## ykuM (Uncharacterized HTH-type transcriptional regulator YkuM) in Bacillus subtilis

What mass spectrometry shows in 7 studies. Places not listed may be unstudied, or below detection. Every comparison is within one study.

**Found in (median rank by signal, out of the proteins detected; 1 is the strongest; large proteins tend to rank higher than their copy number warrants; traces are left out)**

• cultured cells: rank 780 of 1700 (5 studies, 730 to 1200)
• spores and germinating cells: rank 860 of 1500 (1 study)
• pellicle biofilm: rank 1200 of 2500 (1 study)

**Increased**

• transition phase vs late exponential phase, wild type, in Bacillus subtilis 168 cells grown in LB: 1.6x (n=4)
• transition phase vs late exponential phase, ymcA deletion, in Bacillus subtilis 168 cells grown in LB: 1.5x (n=4)
• transition phase vs late exponential phase, (p)ppGpp0 mutant, in Bacillus subtilis 168 cells grown in LB: 2x (n=4)